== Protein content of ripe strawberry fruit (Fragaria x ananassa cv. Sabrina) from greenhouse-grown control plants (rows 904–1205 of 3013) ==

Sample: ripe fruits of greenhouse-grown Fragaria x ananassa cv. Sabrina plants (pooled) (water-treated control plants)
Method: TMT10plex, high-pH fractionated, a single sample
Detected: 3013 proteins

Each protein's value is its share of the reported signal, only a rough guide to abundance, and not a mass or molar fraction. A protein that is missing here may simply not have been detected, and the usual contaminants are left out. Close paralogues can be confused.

rank	id	protein name	matched species	abundance (%)
904	3219771	Actin-41		0.027
905	1353884713	ATP-citrate synthase beta chain protein 2	Prunus yedoensis	0.027
906	1217040234	argininosuccinate lyase, chloroplastic-like	Hevea brasiliensis	0.027
907	359492886	serine/threonine-protein kinase SAPK2	Vitis vinifera	0.027
908	1358168557	putative ribosomal protein L35A	Rosa chinensis	0.027
909	1366020984	LL-diaminopimelate aminotransferase, chloroplastic	Rosa chinensis	0.027
910	1366020902	eukaryotic translation initiation factor 4B3 isoform X1	Rosa chinensis	0.027
911	747050059	probable nucleoredoxin 1	Sesamum indicum	0.026
912	1269978921	gamma carbonic anhydrase 1, mitochondrial-like	Durio zibethinus	0.026
913	1366030463	bifunctional aspartokinase/homoserine dehydrogenase 1, chloroplastic-like isoform X1	Rosa chinensis	0.026
914	1108806148	probable phospholipid hydroperoxide glutathione peroxidase	Beta vulgaris	0.026
915	1471979997	hypothetical protein MtrunA17_Chr6g0471181	Medicago truncatula	0.026
916	224079530	glutamine synthetase cytosolic isozyme 1	Populus trichocarpa	0.026
917	1358167382	putative perakine reductase	Rosa chinensis	0.026
918	768810081	UDP-glucosyltransferase	Fragaria x	0.026
919	1358150946	putative peptidylprolyl isomerase	Rosa chinensis	0.026
920	1365974025	VAMP-like protein YKT61	Rosa chinensis	0.026
921	1371045954	polyubiquitin 3	Brachypodium distachyon	0.026
922	947089193	hypothetical protein GLYMA_09G094300	Glycine max	0.026
923	1179533552	pyruvate dehydrogenase E1 component subunit beta-1, mitochondrial	Dendrobium catenatum	0.026
924	1338480316	Ribosomal protein	Trema orientale	0.026
925	1353903530	40S ribosomal protein S24-1	Prunus yedoensis	0.026
926	1353882174	coatomer subunit zeta-2-like	Prunus yedoensis	0.026
927	1220045395	26S proteasome non-ATPase regulatory subunit 13 homolog B	Prunus avium	0.026
928	1002262742	probable gamma-aminobutyrate transaminase 2, mitochondrial isoform X1	Oryza sativa	0.025
929	1279048567	pantothenate kinase 2-like isoform X2	Olea europaea	0.025
930	1130661931	probable mediator of RNA polymerase II transcription subunit 37c	Elaeis guineensis	0.025
931	1358150534	hypothetical protein RchiOBHm_Chr6g0278851	Rosa chinensis	0.025
932	1358182541	putative malate dehydrogenase (decarboxylating)	Rosa chinensis	0.025
933	1365964437	vacuolar protein sorting-associated protein 27 isoform X1	Rosa chinensis	0.025
934	1201318994	Ribosomal protein L11	Macleaya cordata	0.025
935	1335245110	plasma membrane H+-ATPase	Trifolium pratense	0.025
936	674910942		Brassica napus	0.025
937	1371494725	ATP synthase subunit beta precursor	Actinidia chinensis	0.025
938	1279036536	profilin-1	Olea europaea	0.025
939	1366030630	26S proteasome non-ATPase regulatory subunit 14 homolog	Rosa chinensis	0.025
940	1365933691	plastidial pyruvate kinase 2	Rosa chinensis	0.025
941	1338462882	GBF-interacting protein	Trema orientale	0.025
942	1039018276	costars family protein	Arabidopsis thaliana	0.025
943	1358148698	putative carboxylesterase	Rosa chinensis	0.025
944	1358177457	putative coatomer beta subunit (COPB1), coatomer beta subunit, appendage platform protein	Rosa chinensis	0.025
945	1358167458	hypothetical protein RchiOBHm_Chr3g0452131	Rosa chinensis	0.025
946	1366037944	phosphoglycerate mutase-like protein 1 isoform X1	Rosa chinensis	0.025
947	1358152771	putative prostaglandin-E synthase	Rosa chinensis	0.025
948	1365937200	DEAD-box ATP-dependent RNA helicase 21	Rosa chinensis	0.025
949	1201296645	Tetratricopeptide repeat-containing domain	Macleaya cordata	0.024
950	1365992225	major allergen Pru av 1-like	Rosa chinensis	0.024
951	1358183099	putative arginase	Rosa chinensis	0.024
952	1365974858	splicing factor 3A subunit 2	Rosa chinensis	0.024
953	1249810418	probable 2-oxoglutarate-dependent dioxygenase At3g50210 isoform X1	Brassica napus	0.024
954	1366021057	ABC transporter I family member 19-like isoform X1	Rosa chinensis	0.024
955	1358144282	putative mitochondrial carrier domain-containing protein	Rosa chinensis	0.024
956	302811839	adenosylhomocysteinase 1	Selaginella moellendorffii	0.024
957	1130857831	Sod_Fe_N domain-containing protein/Ribosomal_S26e domain-containing protein/Sod_Fe_C domain-containing protein	Cephalotus follicularis	0.024
958	1366022479	methylmalonate-semialdehyde dehydrogenase [acylating], mitochondrial	Rosa chinensis	0.024
959	1365965933	coatomer subunit beta'-3-like	Rosa chinensis	0.024
960	1365991168	pantothenate kinase 1 isoform X1	Rosa chinensis	0.024
961	1338454212	ENTH domain containing protein	Parasponia andersonii	0.024
962	1358154838	putative SH3 domain, AH domain-containing protein	Rosa chinensis	0.024
963	1334294988	hypothetical protein POPTR_012G078700	Populus trichocarpa	0.024
964	1145588323	actin, partial	Petroselinum crispum	0.024
965	1358185261	putative peptide-methionine (S)-S-oxide reductase	Rosa chinensis	0.024
966	1366021396	protein CYPRO4	Rosa chinensis	0.024
967	1366032473	protein-L-isoaspartate O-methyltransferase 1-like isoform X1	Rosa chinensis	0.024
968	1365981722	60S ribosomal protein L21-1	Rosa chinensis	0.024
969	1270995477	ABC transporter F family member 4	Capsicum baccatum	0.024
970	1130826519	Cys_Met_Meta_PP domain-containing protein	Cephalotus follicularis	0.024
971	1358185549	putative valine--tRNA ligase	Rosa chinensis	0.024
972	1358171498	putative glyoxylate reductase	Rosa chinensis	0.024
973	1366007740	transcription factor Pur-alpha 1 isoform X1	Rosa chinensis	0.024
974	1220090865	probable mannitol dehydrogenase	Prunus avium	0.024
975	1365989910	protein SLOW GREEN 1, chloroplastic	Rosa chinensis	0.024
976	1365979062	exocyst complex component SEC6	Rosa chinensis	0.024
977	1139762829	hypothetical protein PRUPE_7G218800	Prunus persica	0.024
978	1009115144	heat shock cognate 70 kDa protein-like	Ziziphus jujuba	0.024
979	1366017860	D-amino-acid transaminase, chloroplastic isoform X1	Rosa chinensis	0.024
980	1137226584	hypothetical protein COLO4_18809	Corchorus olitorius	0.024
981	1226830772	ubiquitin carboxyl-terminal hydrolase 12-like	Spinacia oleracea	0.024
982	1139803176	hypothetical protein PRUPE_1G555300	Prunus persica	0.024
983	1365977845	protein DJ-1 homolog D-like	Rosa chinensis	0.024
984	1366029445	signal recognition particle 54 kDa protein 2	Rosa chinensis	0.024
985	1009150144	polyadenylate-binding protein 8-like	Ziziphus jujuba	0.024
986	1376930234	late histone H2B.L4	Selaginella moellendorffii	0.024
987	1111030445	eukaryotic translation initiation factor 3 subunit I-like	Nicotiana attenuata	0.023
988	1366012109	coatomer subunit alpha-1-like	Rosa chinensis	0.023
989	1226063327	plasma membrane intrinsic protein subtype 1 aquaporin	Fragaria x	0.023
990	1366027265	NADP-dependent malic enzyme isoform X1	Rosa chinensis	0.023
991	1344002196	vacuolar-sorting protein BRO1	Quercus suber	0.023
992	586777232	bifunctional dTDP-4-dehydrorhamnose 3,5-epimerase/dTDP-4-dehydrorhamnose reductase	Amborella trichopoda	0.023
993	1358174424	putative serine--tRNA ligase	Rosa chinensis	0.023
994	1358167011	putative stearoyl-[acyl-carrier-protein] 9-desaturase	Rosa chinensis	0.023
995	1365990056	probable inactive serine/threonine-protein kinase scy1 isoform X1	Rosa chinensis	0.023
996	1012217971	NADP-dependent malic enzyme	Arachis duranensis	0.023
997	1394867911	putative ATP-dependent helicase C29A10.10c	Zea mays	0.023
998	1358185752	putative SGS domain, HSP20-like chaperone, tetratricopeptide-like helical domain-containing protein	Rosa chinensis	0.023
999	1365932467	DEAD-box ATP-dependent RNA helicase 7	Rosa chinensis	0.023
1000	1366045703	protein DMR6-LIKE OXYGENASE 2-like	Rosa chinensis	0.023
1001	1371497207	Binding partner of like, partial	Actinidia chinensis	0.023
1002	1358178197	1-aminocyclopropane-1-carboxylate oxidase	Rosa chinensis	0.023
1003	1394877442	Luminal-binding protein 2	Zea mays	0.023
1004	1365967117	calcineurin subunit B-like	Rosa chinensis	0.023
1005	1527484319	pyruvate dehydrogenase E1 component subunit alpha, mitochondrial	Coffea arabica	0.023
1006	1315954000	hypothetical protein CUMW_151640	Citrus unshiu	0.023
1007	1358151284	putative nucleotide-binding alpha-beta plait domain-containing protein	Rosa chinensis	0.023
1008	1358152040	putative oxidoreductase	Rosa chinensis	0.023
1009	1366040505	26S proteasome non-ATPase regulatory subunit 13 homolog B	Rosa chinensis	0.023
1010	1227941997	desiccation-related protein At2g46140	Carica papaya	0.023
1011	1365973688	uncharacterized protein LOC112190701	Rosa chinensis	0.023
1012	1353878770	neutral ceramidase	Prunus yedoensis	0.023
1013	1358171269	putative adenylylsulfatase	Rosa chinensis	0.023
1014	1358172327	putative saposin B type domain-containing protein	Rosa chinensis	0.023
1015	1365944388	ATP synthase subunit delta', mitochondrial-like	Rosa chinensis	0.023
1016	1216314815	V-type proton ATPase subunit d2-like	Manihot esculenta	0.023
1017	1269932739	peroxisomal (S)-2-hydroxy-acid oxidase-like isoform X2	Durio zibethinus	0.023
1018	1366027180	ras-related protein RABC1-like	Rosa chinensis	0.023
1019	568823779	14-3-3-like protein GF14 kappa isoform X1	Citrus sinensis	0.023
1020	1216297490	acetyl-CoA acetyltransferase, cytosolic 1-like	Manihot esculenta	0.023
1021	1366040875	ran-binding protein M homolog	Rosa chinensis	0.022
1022	1365979560	NADPH-dependent aldo-keto reductase, chloroplastic-like	Rosa chinensis	0.022
1023	1371504195	Ferredoxin--NADP reductase, leaf-type isozyme like	Actinidia chinensis	0.022
1024	1484692070	glucose-6-phosphate isomerase, cytosolic-like	Papaver somniferum	0.022
1025	1365966909	uncharacterized protein LOC112188034	Rosa chinensis	0.022
1026	1358143855	putative hyaluronan/mRNA-binding protein	Rosa chinensis	0.022
1027	1366029967	ras-related protein Rab7	Rosa chinensis	0.022
1028	1394910986	14-3-3-like protein GF14-C	Zea mays	0.022
1029	1358165035	hypothetical protein RchiOBHm_Chr4g0426041	Rosa chinensis	0.022
1030	1009152937	adenylate kinase 4-like isoform X1	Ziziphus jujuba	0.022
1031	1358154617	putative SGNH hydrolase-type esterase domain-containing protein	Rosa chinensis	0.022
1032	1358185543	putative oxidoreductase	Rosa chinensis	0.022
1033	460412823	ras-related protein RABA1f	Solanum lycopersicum	0.022
1034	1366009824	quinone oxidoreductase PIG3-like	Rosa chinensis	0.022
1035	1358141298	putative adenylosuccinate synthase	Rosa chinensis	0.022
1036	1216934257	aspartic proteinase A1-like	Hevea brasiliensis	0.022
1037	1358168086	putative glutamate--tRNA ligase	Rosa chinensis	0.022
1038	1358172326	putative methyltransferase	Rosa chinensis	0.022
1039	1366013263	metacaspase-4-like	Rosa chinensis	0.022
1040	1358186173	putative ribosomal protein L13e	Rosa chinensis	0.022
1041	1445379151	20 kDa chaperonin, chloroplastic, partial	Mucuna pruriens	0.022
1042	1191006771	polyadenylate-binding protein 2	Arabidopsis lyrata	0.022
1043	1102716026	hypothetical protein TanjilG_33025	Lupinus angustifolius	0.022
1044	1269916691	ras-related protein RABH1b-like	Durio zibethinus	0.022
1045	672117887	annexin D2-like	Phoenix dactylifera	0.022
1046	1358179563	putative thioredoxin-like ferredoxin	Rosa chinensis	0.022
1047	1193736281	lysophospholipid acyltransferase 1-like	Arachis duranensis	0.022
1048	1358163241	putative cysteine synthase	Rosa chinensis	0.022
1049	1340423652	eukaryotic initiation factor 4A-15-like	Lactuca sativa	0.022
1050	1150147232	hydroxymethylglutaryl-CoA synthase	Cajanus cajan	0.022
1051	922376952	ankyrin repeat domain-containing protein 2B	Medicago truncatula	0.022
1052	1365988636	clustered mitochondria protein	Rosa chinensis	0.022
1053	1358167227	putative EF-hand domain pair protein	Rosa chinensis	0.022
1054	1334281041	hypothetical protein POPTR_017G146600	Populus trichocarpa	0.022
1055	1293599676	30S ribosomal protein S1, chloroplastic	Apostasia shenzhenica	0.022
1056	1365964541	uridine kinase-like protein 1, chloroplastic	Rosa chinensis	0.022
1057	1344058680	ATP synthase subunit beta, mitochondrial-like	Quercus suber	0.022
1058	1279061578	succinate dehydrogenase [ubiquinone] flavoprotein subunit 1, mitochondrial isoform X1	Olea europaea	0.022
1059	1366022285	peptidyl-prolyl cis-trans isomerase FKBP12	Rosa chinensis	0.022
1060	1365997264	plant UBX domain-containing protein 7	Rosa chinensis	0.022
1061	747071028	probable ADP-ribosylation factor GTPase-activating protein AGD9	Sesamum indicum	0.022
1062	1009168103	3-hydroxyisobutyryl-CoA hydrolase-like protein 3, mitochondrial isoform X1	Ziziphus jujuba	0.022
1063	1365964297	uncharacterized protein At2g34160-like	Rosa chinensis	0.022
1064	1009121434	sorting and assembly machinery component 50 homolog	Ziziphus jujuba	0.022
1065	1137193949	hypothetical protein COLO4_30488	Corchorus olitorius	0.021
1066	1366040204	methionine gamma-lyase	Rosa chinensis	0.021
1067	1365969420	alpha-1,4 glucan phosphorylase L isozyme, chloroplastic/amyloplastic-like isoform X1	Rosa chinensis	0.021
1068	1201310937	Nucleoside diphosphate kinase	Macleaya cordata	0.021
1069	1333100087	probable nucleoredoxin 1	Cucurbita pepo	0.021
1070	1338474526	Aspartate/other aminotransferase	Trema orientale	0.021
1071	1358165372	putative glucose-6-phosphate dehydrogenase (NADP(+))	Rosa chinensis	0.021
1072	1358168265	putative Band 7 domain, Flotillin family	Rosa chinensis	0.021
1073	1338471373	Xanthine/uracil/vitamin C permease	Trema orientale	0.021
1074	1338454714	Splicing factor-like protein	Trema orientale	0.021
1075	1366013933	THO complex subunit 4A	Rosa chinensis	0.021
1076	1338449994	Glycosyl hydrolase	Parasponia andersonii	0.021
1077	1117413349	pyruvate decarboxylase 2 isoform X1	Lupinus angustifolius	0.021
1078	1381382950	glyceraldehyde-3-phosphate dehydrogenase, partial	Citrus x	0.021
1079	1279053467	monodehydroascorbate reductase	Olea europaea	0.021
1080	1137211283	Heat shock protein Hsp90	Corchorus capsularis	0.021
1081	1137171467	hypothetical protein CCACVL1_29994	Corchorus capsularis	0.021
1082	1366013325	thiosulfate/3-mercaptopyruvate sulfurtransferase 1, mitochondrial-like isoform X1	Rosa chinensis	0.021
1083	1358153711	putative transferase	Rosa chinensis	0.021
1084	1358165910	putative dihydrolipoyllysine-residue acetyltransferase	Rosa chinensis	0.021
1085	1366026439	ABC transporter F family member 4-like	Rosa chinensis	0.021
1086	1365965460	uncharacterized protein LOC112187511 isoform X1	Rosa chinensis	0.021
1087	1315973760	hypothetical protein CUMW_002640	Citrus unshiu	0.021
1088	1366022235	serine/arginine-rich splicing factor RSZ22	Rosa chinensis	0.021
1089	1216299679	protein decapping 5-like	Manihot esculenta	0.021
1090	1220076358	uncharacterized protein LOC110765833 isoform X1	Prunus avium	0.021
1091	1365968311	ubiquitin receptor RAD23d-like isoform X1	Rosa chinensis	0.021
1092	1366002691	cinnamoyl-CoA reductase 1 isoform X1	Rosa chinensis	0.021
1093	1431557989	FAM10 family protein At4g22670-like	Arachis hypogaea	0.021
1094	1366046409	aldose 1-epimerase	Rosa chinensis	0.021
1095	1375880509	uncharacterized protein LOC7457549	Populus trichocarpa	0.021
1096	1366029520	thioredoxin domain-containing protein 9 homolog	Rosa chinensis	0.021
1097	729323808	probable mediator of RNA polymerase II transcription subunit 37c	Tarenaya hassleriana	0.021
1098	1227914659	phosphoglycolate phosphatase 1B, chloroplastic-like isoform X1	Carica papaya	0.021
1099	1365979532	uncharacterized protein LOC112192889	Rosa chinensis	0.021
1100	1365935108	uncharacterized protein LOC112185746 isoform X1	Rosa chinensis	0.021
1101	1220036976	eukaryotic peptide chain release factor GTP-binding subunit ERF3A	Prunus avium	0.021
1102	1130850932	UBX domain-containing protein	Cephalotus follicularis	0.021
1103	1358165894	putative glycosidase	Rosa chinensis	0.021
1104	1142709988	Cell division control protein 48 homolog D	Zea mays	0.021
1105	1139794081	hypothetical protein PRUPE_1G040400	Prunus persica	0.021
1106	1216273710	L-ascorbate peroxidase 2, cytosolic	Manihot esculenta	0.021
1107	1137209457	Carbonic anhydrase	Corchorus capsularis	0.021
1108	595850253	calnexin homolog 1	Prunus persica	0.021
1109	1366031723	uncharacterized protein LOC112174612	Rosa chinensis	0.021
1110	1366026467	TIP41-like protein	Rosa chinensis	0.02
1111	1358143466	hypothetical protein RchiOBHm_Chr7g0200491	Rosa chinensis	0.02
1112	1484719458	L-ascorbate peroxidase, cytosolic-like	Papaver somniferum	0.02
1113	1220053043	vacuolar protein sorting-associated protein 53 A isoform X1	Prunus avium	0.02
1114	1139797453	hypothetical protein PRUPE_1G229300	Prunus persica	0.02
1115	1365972212	uncharacterized protein LOC112190077	Rosa chinensis	0.02
1116	1358172832	putative phospholipase D	Rosa chinensis	0.02
1117	255547103	isoaspartyl peptidase/L-asparaginase 1	Ricinus communis	0.02
1118	1366008355	external alternative NAD(P)H-ubiquinone oxidoreductase B2, mitochondrial-like	Rosa chinensis	0.02
1119	1281057898	14 kDa zinc-binding protein-like isoform X2	Cucurbita maxima	0.02
1120	1523434389	hypothetical protein DY000_00027045	Brassica cretica	0.02
1121	1117537893	60S ribosomal protein L7-2-like	Lupinus angustifolius	0.02
1122	1228814359	fructose-1,6-bisphosphatase, cytosolic-like isoform X1	Helianthus annuus	0.02
1123	1358152370	putative NAD(P)-binding domain-containing protein	Rosa chinensis	0.02
1124	1142834000	HSP40/DnaJ peptide-binding protein	Zea mays	0.02
1125	1358185853	hypothetical protein RchiOBHm_Chr1g0379961	Rosa chinensis	0.02
1126	1358164100	putative rmlC-like jelly roll protein	Rosa chinensis	0.02
1127	1269943976	ubiquitin carboxyl-terminal hydrolase 6-like	Durio zibethinus	0.02
1128	1358163627	putative START-like domain, Bet v I type allergen	Rosa chinensis	0.02
1129	1365940201	60S ribosomal protein L35-like	Rosa chinensis	0.02
1130	1220098011	serine hydroxymethyltransferase, mitochondrial	Prunus avium	0.02
1131	1358147155	putative vacuolar protein sorting-associate protein Vta1/Callose synthase	Rosa chinensis	0.02
1132	674892835		Brassica napus	0.02
1133	1279830263	protein phosphatase methylesterase 1 isoform X1	Cucurbita moschata	0.02
1134	1162525418	uncharacterized protein LOC109947211	Prunus persica	0.02
1135	1358162803	putative glucose-6-phosphate 1-epimerase	Rosa chinensis	0.02
1136	1344122862	hypothetical protein GOBAR_DD07414	Gossypium barbadense	0.02
1137	1204922449	probable alpha,alpha-trehalose-phosphate synthase	Herrania umbratica	0.02
1138	1358186239	putative target of Myb protein	Rosa chinensis	0.02
1139	1358168003	putative transaminase	Rosa chinensis	0.02
1140	1343972754	60S ribosomal protein L35a-3	Quercus suber	0.02
1141	1281025618	eukaryotic initiation factor 4A-15-like	Cucurbita maxima	0.02
1142	1472011123	putative 2-isopropylmalate synthase	Medicago truncatula	0.02
1143	1358155475	putative P-loop containing nucleoside triphosphate hydrolase	Rosa chinensis	0.02
1144	1220065461	ras-related protein RABE1a	Prunus avium	0.02
1145	1358172159	putative protein-serine/threonine kinase CMGC-CDK-CCRK family	Rosa chinensis	0.019
1146	1347697132	hypothetical protein GOBAR_AA23695	Gossypium barbadense	0.019
1147	225463623	glycerol kinase	Vitis vinifera	0.019
1148	731318325	elongation factor 1-alpha	Beta vulgaris	0.019
1149	1365987439	COP9 signalosome complex subunit 2-like	Rosa chinensis	0.019
1150	1305262537	hypothetical protein CRG98_004776	Punica granatum	0.019
1151	1220088969	70 kDa peptidyl-prolyl isomerase-like	Prunus avium	0.019
1152	1229789805	ATP-dependent zinc metalloprotease FTSH 10, mitochondrial-like	Momordica charantia	0.019
1153	1365964063	glyoxylate/hydroxypyruvate reductase A HPR2-like	Rosa chinensis	0.019
1154	1365939448	dynamin-related protein 1E-like	Rosa chinensis	0.019
1155	1358156825	putative 3-deoxy-manno-octulosonate cytidylyltransferase	Rosa chinensis	0.019
1156	1271003366	40S ribosomal protein S6-1	Capsicum baccatum	0.019
1157	1137208804	hypothetical protein CCACVL1_14826	Corchorus capsularis	0.019
1158	1358174684	putative calreticulin/calnexin, concanavalin A-like lectin/glucanase domain-containing protein	Rosa chinensis	0.019
1159	1366005367	vicilin-like seed storage protein At2g28490	Rosa chinensis	0.019
1160	1365986410	2-methoxy-6-polyprenyl-1,4-benzoquinol methylase, mitochondrial-like	Rosa chinensis	0.019
1161	1486933344	heat shock protein 70	Tetraselmis suecica	0.019
1162	1366011524	mitochondrial dicarboxylate/tricarboxylate transporter DTC	Rosa chinensis	0.019
1163	1365964349	ruvB-like 2	Rosa chinensis	0.019
1164	703120305	isoflavone reductase-like protein	Morus notabilis	0.019
1165	1358160513	putative transcription factor WD40-like family	Rosa chinensis	0.019
1166	1366008734	uncharacterized protein LOC112165243 isoform X1	Rosa chinensis	0.019
1167	1387825254	NADH-ubiquinone oxidoreductase	Artemisia annua	0.019
1168	1347691731	hypothetical protein GOBAR_AA28041	Gossypium barbadense	0.019
1169	1445412674	Lactoylglutathione lyase, partial	Mucuna pruriens	0.019
1170	1150679756	ATP synthase subunit d, mitochondrial-like	Asparagus officinalis	0.019
1171	1358166197	putative UDP-glucose 6-dehydrogenase	Rosa chinensis	0.019
1172	1358149553	putative complex 1 LYR protein	Rosa chinensis	0.019
1173	1371533016	60S ribosomal protein like	Actinidia chinensis	0.019
1174	1366001996	60S ribosomal protein L10a	Rosa chinensis	0.019
1175	1366039126	uncharacterized protein LOC112176748	Rosa chinensis	0.019
1176	1365986447	cyanate hydratase isoform X1	Rosa chinensis	0.019
1177	1358170362	putative S-formylglutathione hydrolase	Rosa chinensis	0.019
1178	1340440158	gamma carbonic anhydrase-like 2, mitochondrial	Lactuca sativa	0.019
1179	1365947686	DEAD-box ATP-dependent RNA helicase 8	Rosa chinensis	0.018
1180	1365998539	NADH dehydrogenase [ubiquinone] 1 alpha subcomplex subunit 13-B	Rosa chinensis	0.018
1181	743855861	myosin-9-like isoform X1	Elaeis guineensis	0.018
1182	21396465	L-galactono-1,4-lactone dehydrogenase	Fragaria x	0.018
1183	1102707694	hypothetical protein TanjilG_03993	Lupinus angustifolius	0.018
1184	1366020572	uncharacterized protein LOC112169847	Rosa chinensis	0.018
1185	1365937840	leucine--tRNA ligase, cytoplasmic-like isoform X1	Rosa chinensis	0.018
1186	1109290669	pyruvate dehydrogenase E1 component subunit beta-3, chloroplastic-like	Ipomoea nil	0.018
1187	1102783065	ubiquitin thioesterase OTU1	Nelumbo nucifera	0.018
1188	1139759043	hypothetical protein PRUPE_7G000400	Prunus persica	0.018
1189	1365963378	mucin-12 isoform X1	Rosa chinensis	0.018
1190	1219155989	peroxisomal fatty acid beta-oxidation multifunctional protein AIM1-like	Chenopodium quinoa	0.018
1191	1220050988	calcium-dependent protein kinase 26	Prunus avium	0.018
1192	1343968025	glyceraldehyde-3-phosphate dehydrogenase GAPCP1, chloroplastic-like	Quercus suber	0.018
1193	1335253076	serine hydroxymethyltransferase 1-like protein	Trifolium pratense	0.018
1194	1365964345	COP9 signalosome complex subunit 3	Rosa chinensis	0.018
1195	1141986346	uncharacterized protein A4U43_C05F1380	Asparagus officinalis	0.018
1196	1358152288	putative mitochondrial carrier protein	Rosa chinensis	0.018
1197	1344015082	ras-related protein RABH1e	Quercus suber	0.018
1198	1358181547	putative N(6)-L-threonylcarbamoyladenine synthase	Rosa chinensis	0.018
1199	1338606837	SKP1-like protein 1B	Capsella rubella	0.018
1200	1365956598	peroxidase 31-like	Rosa chinensis	0.018
1201	1358147434	putative oligopeptide-transporting ATPase	Rosa chinensis	0.018
1202	1431580500	probable NAD(P)H dehydrogenase (quinone) FQR1-like 1	Arachis hypogaea	0.018
1203	1150138734	proteasome subunit alpha type-5	Cajanus cajan	0.018
1204	1445363146	40S ribosomal protein S15a-1, partial	Mucuna pruriens	0.018
1205	1150131460	uncharacterized protein LOC109789091	Cajanus cajan	0.018